Large ribosomal RNA subunit accumulation protein YceD (BP2446) in Bordetella pertussis

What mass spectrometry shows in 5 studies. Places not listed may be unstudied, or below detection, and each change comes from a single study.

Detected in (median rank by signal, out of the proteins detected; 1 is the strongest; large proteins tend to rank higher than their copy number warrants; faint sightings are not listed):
- cultured cells [no. 780 of 1500 (3 studies, 420 to 1000)]

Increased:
- iron-depleted vs iron-replete medium, wild type [Bordetella pertussis Tohama I cultured in Steiner-Scholte medium]: 2.2× (n=4)

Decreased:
- hfq deletion vs wild type, both in iron-depleted medium [Bordetella pertussis Tohama I cultured in Steiner-Scholte medium]: 6.5× (n=4)
- iron-depleted vs iron-replete medium, hfq mutant [Bordetella pertussis Tohama I cultured in Steiner-Scholte medium]: 2.8× (n=4)
- 18 h 45 min vs 12 h of batch culture [Bordetella pertussis Tohama I cells from batch bioreactor cultures in chemically defined Stainer-Scholte-derived medium]: 2.3× (n=3)